# zwl-1 (Protein zwilch homolog), Caenorhabditis elegans [Q95XP9]

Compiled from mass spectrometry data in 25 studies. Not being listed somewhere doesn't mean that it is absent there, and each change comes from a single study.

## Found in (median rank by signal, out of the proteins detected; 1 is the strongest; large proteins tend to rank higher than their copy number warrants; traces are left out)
• embryo [no. 310 of 1900 (1 study)]
• whole animal [no. 1400 of 4700 (4 studies, 890 to 2100)]
• whole body [no. 1700 of 5200 (6 studies, 950 to 2600)]
• whole organism [no. 1700 of 4100 (6 studies, 1400 to 2000)]
• gonad [no. 1400 of 2500 (1 study)]
• gravid adult [no. 1800 of 3400 (1 study)]
• L4 larva [no. 2500 of 6000 (1 study)]
• young adult [no. 2600 of 5200 (2 studies, 2400 to 2800)]

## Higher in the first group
• single whole adult Caenorhabditis elegans worms | adult day 10 vs adult day 1 | 1.9-fold (n=10)
• whole daf-2(e1370) mutant Caenorhabditis elegans larvae | L3 larvae (exiting dauer) vs dauer larvae | quantified only in L3 larva (n=3)
• whole 4-day-old adult Caenorhabditis elegans EG1285 unc-47p::GFP GABAergic reporter worms | 200 µg/mL silica nanoparticles vs water mock control | 1.6-fold (n=6)
• 1-day-old adult Caenorhabditis elegans wild-type worms | cisplatin (300 ug/ml, 6 h) vs untreated | 1.4-fold (n=4)
• 1-day-old adult Caenorhabditis elegans sek-1 mutant worms | cisplatin (300 ug/ml, 6 h) vs untreated, in sek-1 mutants | 1.3-fold (n=4)

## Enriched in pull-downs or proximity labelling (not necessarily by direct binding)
• GFP-Trap pull-downs from Caenorhabditis elegans | GCN-1 pull-down vs N2 control | 3.2-fold (n=3)
• antiserum co-immunoprecipitations from lysate of mixed-stage Caenorhabditis elegans worms | Sip1 pull-down vs pre-immune serum control, at 20 °C | quantified only in Sip1 20 °C (n=3)
• antiserum co-immunoprecipitations from lysate of mixed-stage Caenorhabditis elegans worms | Hsp16.2 pull-down vs pre-immune serum control, at 37 °C | quantified only in Hsp16.2 37 °C (n=3)
• oligo(dT) pull-downs from young adult vhl-1(ok161) mutant Caenorhabditis elegans worms | UV-crosslinked vs non-crosslinked oligo(dT) capture, vhl-1(ok161) mutant | quantified only in vhl-1 crosslinked (n=2)

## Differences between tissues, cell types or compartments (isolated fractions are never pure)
• Caenorhabditis elegans | gonad vs intestine, tissue pooled from five worms | 15-fold higher (n=4)